== Felis catus H1-10 – H1.10 linker histone ==

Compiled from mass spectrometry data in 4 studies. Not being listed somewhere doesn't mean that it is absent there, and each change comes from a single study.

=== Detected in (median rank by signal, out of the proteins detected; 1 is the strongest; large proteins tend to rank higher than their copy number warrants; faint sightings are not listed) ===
- blood serum; no. 350 of 1600 (1 study)
- connective tissue; no. 440 of 1800 (1 study)
- oocytes; no. 830 of 3200 (1 study)
- renal medulla; no. 870 of 2400 (1 study)
- renal cortex; no. 1100 of 2600 (1 study)